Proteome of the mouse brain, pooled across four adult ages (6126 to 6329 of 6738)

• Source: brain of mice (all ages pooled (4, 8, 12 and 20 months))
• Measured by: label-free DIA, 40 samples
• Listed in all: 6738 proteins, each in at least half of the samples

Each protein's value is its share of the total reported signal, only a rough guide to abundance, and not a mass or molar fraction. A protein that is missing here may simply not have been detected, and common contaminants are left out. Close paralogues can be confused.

symbol	name	abundance (ppm)
Polr2m	DNA-directed RNA polymerase II subunit GRINL1A	2.5
Dpy19l3	Protein C-mannosyl-transferase DPY19L3	2.5
Crtc3	CREB-regulated transcription coactivator 3	2.4
Tcf20	Transcription factor 20	2.4
Riox1	Ribosomal oxygenase 1	2.4
Rnaseh2c	Ribonuclease H2 subunit C	2.4
Ldb1	LIM domain-binding protein 1	2.4
Tmem62	Transmembrane protein 62	2.4
Nelfb	Negative elongation factor B	2.4
Lrrc8b	Volume-regulated anion channel subunit LRRC8B	2.4
Grk5	G protein-coupled receptor kinase 5	2.4
Fam135b	Protein FAM135B	2.4
Apbb2	Amyloid beta precursor protein binding family B member 2	2.4
Lpcat2	Lysophosphatidylcholine acyltransferase 2	2.4
Nid2	Nidogen-2	2.4
Wdr35	WD repeat-containing protein 35	2.4
Grik5	Glutamate receptor ionotropic, kainate 5	2.4
Rc3h2	Roquin-2	2.4
Rbm5	RNA-binding protein 5	2.4
Men1	Menin	2.4
Rab34	Ras-related protein Rab-34	2.4
Dnmt1	DNA (cytosine-5)-methyltransferase 1	2.4
Abca9	ATP-binding cassette sub-family A member 9	2.4
Erg28	Ergosterol biosynthetic protein 28 homolog	2.4
Bfar	Bifunctional apoptosis regulator	2.4
Focad	Focadhesin	2.4
Tmem266	Transmembrane protein 266	2.4
Xpo4	Exportin-4	2.4
Csrp2	Cysteine and glycine-rich protein 2	2.4
Parvb	Beta-parvin	2.4
Atp9b	Probable phospholipid-transporting ATPase IIB	2.4
Msh6	DNA mismatch repair protein Msh6	2.4
Spats2	Spermatogenesis-associated serine-rich protein 2	2.4
Arnt2	Aryl hydrocarbon receptor nuclear translocator 2	2.4
Psmb10	Proteasome subunit beta type-10	2.3
Mrm1	rRNA methyltransferase 1, mitochondrial	2.3
Neu4	Sialidase-4	2.3
Atp11c	Phospholipid-transporting ATPase 11C	2.3
Pet100	Protein PET100 homolog, mitochondrial	2.3
Extl3	Exostosin-like 3	2.3
Med24	Mediator of RNA polymerase II transcription subunit 24	2.3
Heatr3	HEAT repeat-containing protein 3	2.3
Cdk13	Cyclin-dependent kinase 13	2.3
Rnf25	E3 ubiquitin-protein ligase RNF25	2.3
Actmap	Actin maturation protease	2.3
Ckmt2	Creatine kinase S-type, mitochondrial	2.3
Ascc2	Activating signal cointegrator 1 complex subunit 2	2.3
Magee2	MAGE family member E2	2.3
Satb2	DNA-binding protein SATB2	2.3
Cd63	CD63 antigen	2.3
Nhsl1	NHS-like protein 1	2.3
Pih1d1	PIH1 domain-containing protein 1	2.3
Cdc34	Ubiquitin-conjugating enzyme E2 R1	2.3
Znf148	Zinc finger protein 148	2.3
Fat3	Protocadherin Fat 3	2.3
Htatip2	Protein HTATIP2	2.3
Gigyf2	GRB10-interacting GYF protein 2	2.3
Ints9	Integrator complex subunit 9	2.3
Znrf2	E3 ubiquitin-protein ligase ZNRF2	2.3
Nabp2	SOSS complex subunit B1	2.3
Ddx20	Probable ATP-dependent RNA helicase DDX20	2.3
Cdr2l	Cerebellar degeneration-related protein 2-like	2.2
Ca3	Carbonic anhydrase 3	2.2
Golph3l	Golgi phosphoprotein 3-like	2.2
Ap1ar	Adaptor-related protein complex 1-associated regulatory protein	2.2
Efhd1	EF-hand domain-containing protein D1	2.2
Mpv17l2	Mpv17-like protein 2	2.2
Caskin2	Caskin-2	2.2
Arhgef18	Rho guanine nucleotide exchange factor 18	2.2
Amigo1	Amphoterin-induced protein 1	2.2
Kpna2	Importin subunit alpha-1	2.2
Dhx8	ATP-dependent RNA helicase DHX8	2.2
Ift25	Intraflagellar transport protein 25 homolog	2.2
Bbs7	BBSome complex member BBS7	2.2
Nr2c2	Nuclear receptor subfamily 2 group C member 2	2.2
Mettl16	RNA N(6)-adenosine-methyltransferase METTL16	2.2
Ddx18	ATP-dependent RNA helicase DDX18	2.2
Tnip1	TNFAIP3-interacting protein 1	2.2
Gjb1	Gap junction beta-1 protein	2.2
Aldh16a1	Aldehyde dehydrogenase family 16 member A1	2.2
Igsf3	Immunoglobulin superfamily member 3	2.2
Gtf2f2	General transcription factor IIF subunit 2	2.2
Rassf2	Ras association domain-containing protein 2	2.2
Pkib	cAMP-dependent protein kinase inhibitor beta	2.2
Icoslg	ICOS ligand	2.2
Slc35a2	UDP-galactose translocator	2.2
Gpr107	Protein GPR107	2.2
Ireb2	Iron-responsive element-binding protein 2	2.2
C3	Complement C3	2.2
Rsf1	Remodeling and spacing factor 1	2.2
Fam107a	Actin-associated protein FAM107A	2.2
Synj2	Synaptojanin-2	2.1
Zng1	Zinc-regulated GTPase metalloprotein activator 1	2.1
Mkrn1	E3 ubiquitin-protein ligase makorin-1	2.1
Zeb2	Zinc finger E-box-binding homeobox 2	2.1
Ece1	Endothelin-converting enzyme 1	2.1
Fam117b	Protein FAM117B	2.1
Fcho1	F-BAR domain only protein 1	2.1
Zfand5	AN1-type zinc finger protein 5	2.1
Stx18	Syntaxin-18	2.1
Ccn3	CCN family member 3	2.1
Keap1	Kelch-like ECH-associated protein 1	2.1
Hdac8	Histone deacetylase 8	2.1
Mmp17	Matrix metalloproteinase-17	2.1
Asf1a	Histone chaperone ASF1A	2.1
Fuca1	Tissue alpha-L-fucosidase	2.1
Xab2	Pre-mRNA-splicing factor SYF1	2.1
Itga3	Integrin alpha-3	2.1
Col6a1	Collagen alpha-1(VI) chain	2.1
Fbxo4	F-box only protein 4	2.1
Carmil3	Capping protein, Arp2/3 and myosin-I linker protein 3	2.1
Utp18	U3 small nucleolar RNA-associated protein 18 homolog	2.1
Trim33	E3 ubiquitin-protein ligase TRIM33	2.1
Fhod3	FH1/FH2 domain-containing protein 3	2.1
Trim25	E3 ubiquitin/ISG15 ligase TRIM25	2.1
Golga4	Golgin subfamily A member 4	2.1
Exosc4	Exosome complex component RRP41	2.1
Galnt1	Polypeptide N-acetylgalactosaminyltransferase 1	2.1
Cx3cr1	CX3C chemokine receptor 1	2.1
Tamalin	General receptor for phosphoinositides 1-associated scaffold protein	2.1
Rhoq	Rho-related GTP-binding protein RhoQ	2.1
Sin3a	Paired amphipathic helix protein Sin3a	2.1
Taf6	Transcription initiation factor TFIID subunit 6	2.1
Specc1l	Cytospin-A	2
Kng1	Kininogen-1	2
Gne	Bifunctional UDP-N-acetylglucosamine 2-epimerase/N-acetylmannosamine kinase	2
Nufip2	FMR1-interacting protein NUFIP2	2
Cacna1g	Voltage-dependent T-type calcium channel subunit alpha	2
Exosc7	Exosome complex exonuclease RRP42	2
Phkg2	Phosphorylase b kinase gamma catalytic chain, liver/testis isoform	2
Ace2	Angiotensin-converting enzyme 2	2
Arl4c	ADP-ribosylation factor-like protein 4C	2
Wdtc1	WD and tetratricopeptide repeats protein 1	2
Dop1b	Protein DOP1B	2
Ccdc141	Coiled-coil domain-containing protein 141	2
Phc2	Polyhomeotic-like protein 2	2
Prpf40b	Pre-mRNA-processing factor 40 homolog B	2
Arhgef25	Rho guanine nucleotide exchange factor 25	2
Safb2	Scaffold attachment factor B2	2
Grb14	Growth factor receptor-bound protein 14	2
Clmp	CXADR-like membrane protein	2
Hpf1	Histone PARylation factor 1	2
Yif1a	Protein YIF1A	2
Ints7	Integrator complex subunit 7	2
Clip4	CAP-Gly domain-containing linker protein 4	2
Ddo	D-aspartate oxidase	2
Mtg1	Mitochondrial ribosome-associated GTPase 1	2
Tyw5	tRNA wybutosine-synthesizing protein 5	2
Abca1	Phospholipid-transporting ATPase ABCA1	2
Cyp2s1	Cytochrome P450 2S1	2
Wnk3	Serine/threonine-protein kinase WNK3	2
Inpp5e	Phosphatidylinositol polyphosphate 5-phosphatase type IV	2
Sesn3	Sestrin-3	2
Sos2	Son of sevenless homolog 2	2
Klhl11	Kelch-like protein 11	2
Nudt12	NAD-capped RNA hydrolase NUDT12	2
Scyl3	Protein-associating with the carboxyl-terminal domain of ezrin	2
Man1a2	Mannosyl-oligosaccharide 1,2-alpha-mannosidase IB	2
Thoc6	THO complex subunit 6 homolog	1.9
Prom1	Prominin-1	1.9
Arf3	ADP-ribosylation factor 3	1.9
Rpf2	Ribosome production factor 2 homolog	1.9
Mrpl35	Large ribosomal subunit protein bL35m	1.9
Znf771	Zinc finger protein 771	1.9
Slco1c1	Solute carrier organic anion transporter family member 1C1	1.9
Pycard	Apoptosis-associated speck-like protein containing a CARD	1.9
Tlk1	Serine/threonine-protein kinase tousled-like 1	1.9
Bcl7b	B-cell CLL/lymphoma 7 protein family member B	1.9
Fig4	Polyphosphoinositide phosphatase	1.9
Sema4g	Semaphorin-4G	1.9
Faxc	Failed axon connections homolog	1.9
Gosr1	Golgi SNAP receptor complex member 1	1.9
Uhrf2	E3 ubiquitin-protein ligase UHRF2	1.9
Hmbox1	Homeobox-containing protein 1	1.9
Myh4	Myosin-4	1.9
Rgn	Regucalcin	1.9
Sil1	Nucleotide exchange factor SIL1	1.9
Mtfmt	Methionyl-tRNA formyltransferase, mitochondrial	1.9
Trpc4	Short transient receptor potential channel 4	1.9
Folr1	Folate receptor alpha	1.9
Uqcc4	Ubiquinol-cytochrome c reductase complex assembly factor 4	1.9
Cdh15	Cadherin-15	1.9
Wdr19	WD repeat-containing protein 19	1.9
Ncoa1	Nuclear receptor coactivator 1	1.9
Gtpbp8	GTP-binding protein 8	1.9
Wdr36	WD repeat domain 36	1.9
Ptrh1	Probable peptidyl-tRNA hydrolase	1.9
Bcl11b	B-cell lymphoma/leukemia 11B	1.9
Trim36	E3 ubiquitin-protein ligase Trim36	1.9
Zc3hav1	Zinc finger CCCH-type antiviral protein 1	1.9
Unc5d	Netrin receptor UNC5D	1.9
Pcnx3	Pecanex-like protein 3	1.9
Mapk8ip2	C-Jun-amino-terminal kinase-interacting protein 2	1.8
Trmt1l	tRNA (guanine(27)-N(2))-dimethyltransferase	1.8
Sema6d	Semaphorin-6D	1.8
Celf6	CUGBP Elav-like family member 6	1.8
Fam221a	Protein FAM221A	1.8
Steep1	STING ER exit protein	1.8
Heca	Hdc homolog, cell cycle regulator	1.8
Vangl2	Vang-like protein 2	1.8
Ilrun	Protein ILRUN	1.8
Ppip5k2	Inositol hexakisphosphate and diphosphoinositol-pentakisphosphate kinase 2	1.8
Sec24d	Sec24-related gene family, member D (S. cerevisiae)	1.8
Etfrf1	Electron transfer flavoprotein regulatory factor 1	1.8